SCO1798 (ABC transporter ATP-binding subunit) in Streptomyces coelicolor

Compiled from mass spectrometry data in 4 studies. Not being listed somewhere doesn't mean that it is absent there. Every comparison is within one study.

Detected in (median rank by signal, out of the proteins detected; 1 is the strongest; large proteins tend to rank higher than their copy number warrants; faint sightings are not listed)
- cultured cells	#280 of 1900 (4 studies, 230 to 700)

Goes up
- strain 2H1A vs wild type [Streptomyces coelicolor colonies grown on SFM agar]: 1.6-fold (n=3)
- strain 2H1I vs wild type [Streptomyces coelicolor colonies grown on SFM agar]: 1.8-fold (n=3)
- strain 9H1A vs wild type [Streptomyces coelicolor colonies grown on SFM agar]: 2.1-fold (n=3)